Chlorocebus sabaeus DNA polymerase delta subunit 3 (A0A0D9QVH0)

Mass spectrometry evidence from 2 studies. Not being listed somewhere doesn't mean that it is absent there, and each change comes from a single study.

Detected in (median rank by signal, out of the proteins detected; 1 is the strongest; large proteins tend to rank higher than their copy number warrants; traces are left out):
* Vero E6 cells  #2200 of 6100 (1 study)
* Vero E6 cells (Chlorocebus sabaeus with Severe acute respiratory syndrome coronavirus 2)  #2500 of 6100 (1 study)
* COS-7 cells  #3800 of 7900 (1 study)